== Usp31 Ubiquitin-specific peptidase 31, Mus musculus [E9Q6Y8] ==

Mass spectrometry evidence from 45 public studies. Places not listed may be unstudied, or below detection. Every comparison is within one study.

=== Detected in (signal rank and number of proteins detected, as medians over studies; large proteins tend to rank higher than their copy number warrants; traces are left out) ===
large intestine  rank 1600 of 7300 (1 study)
stomach  rank 1700 of 7100 (1 study)
cortical neurons  rank 3000 of 8600 (1 study)
thalamus  rank 3100 of 8800 (1 study)
cerebral cortex  rank 3000 of 6300 (5 studies, 2100 to 3200)
brain  rank 3100 of 6000 (14 studies, middle half 2600 to 3400)
prefrontal cortex  rank 3300 of 6300 (2 studies)
midbrain  rank 3000 of 5100 (1 study)
kidney  rank 4600 of 11000 (1 study)
hippocampus  rank 3700 of 6700 (7 studies, 1800 to 4300)
bone marrow  rank 3500 of 6200 (1 study)
striatum  rank 3400 of 5800 (4 studies, 2600 to 4200)
pluripotent stem cells  rank 3800 of 7000 (1 study)
small intestine  rank 3500 of 5200 (1 study)
IMG microglial cells  rank 4500 of 8300 (1 study)
cerebellum  rank 4300 of 6900 (1 study)
primary neurons  rank 5000 of 9200 (1 study)
gonadal white adipocytes  rank 4800 of 7600 (1 study)
hypothalamus  rank 4300 of 6300 (1 study)
hippocampal neurons  rank 4700 of 7300 (2 studies, 4600 to 4800)
kidney glomerulus  rank 5300 of 8800 (1 study)
hepatoma cells  rank 5900 of 8600 (1 study)
embryonic fibroblasts  rank 6200 of 9000 (1 study)

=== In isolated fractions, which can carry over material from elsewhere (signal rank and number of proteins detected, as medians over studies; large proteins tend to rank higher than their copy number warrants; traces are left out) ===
cerebral cortex, synaptoneurosomes  rank 2100 of 8600 (1 study)

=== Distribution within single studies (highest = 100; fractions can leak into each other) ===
brain 100, liver 39, kidney 33
stomach 100, large intestine 96, spleen 48, brain 46, down to gonadal adipose tissue 11

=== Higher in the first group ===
4 weeks vs 1 week of age [brain of C57BL/6J mice]: 2.2-fold (n=9)

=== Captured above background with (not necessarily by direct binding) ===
PSD95 intrabody-TurboID vs control TurboID, wild-type mice, 1 month [biotinylated proteins captured from hippocampal CA1 pyramidal neurons of mice]: 4.2-fold (n=4)
PSD95 intrabody-TurboID vs control TurboID, AppNL-G-F mice, 1 month [biotinylated proteins captured from hippocampal CA1 pyramidal neurons of mice]: 3.7-fold (n=4)
PSD95 intrabody-TurboID vs control TurboID, wild-type mice, 6 months [biotinylated proteins captured from hippocampal CA1 pyramidal neurons of mice]: 3.5-fold (n=4)
PSD95 intrabody-TurboID vs control TurboID, AppNL-G-F mice, 6 months [biotinylated proteins captured from hippocampal CA1 pyramidal neurons of mice]: 3.7-fold (n=4); this study has 3 more such comparisons

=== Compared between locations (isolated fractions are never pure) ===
cerebellum vs frontal cortex [Mus musculus]: 2-fold lower (n=8)
kidney vs brain [Mus musculus]: 3.1-fold lower (n=2)
liver vs brain [Mus musculus]: 2.6-fold lower (n=2)

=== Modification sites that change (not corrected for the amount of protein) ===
S1103 phosphorylation (E9Q6Y8): pilocarpine-induced status epilepticus vs mock treatment, both 4 h after, diazepam given to both [hippocampus of adult male C57BL/6N mice]: 1.4-fold lower (n=4)
S1147 phosphorylation (E9Q6Y8): pilocarpine-induced status epilepticus vs mock treatment, both 4 h after, diazepam given to both [hippocampus of adult male C57BL/6N mice]: 1.3-fold lower (n=4)
S1215 phosphorylation (E9Q6Y8): high KCl (56 mM, 5 min) vs low KCl (5.6 mM, 5 min) [cultured hippocampal neurons from mouse embryos (DIV21)]: 2-fold higher (n=4)
S838 phosphorylation (E9Q6Y8): pilocarpine-induced status epilepticus vs mock treatment, both 4 h after, diazepam given to both [hippocampus of adult male C57BL/6N mice]: 1.4-fold lower (n=4)
S872 phosphorylation (E9Q6Y8): high KCl (56 mM, 5 min) vs low KCl (5.6 mM, 5 min) [cultured hippocampal neurons from mouse embryos (DIV21)]: 1.6-fold lower (n=4)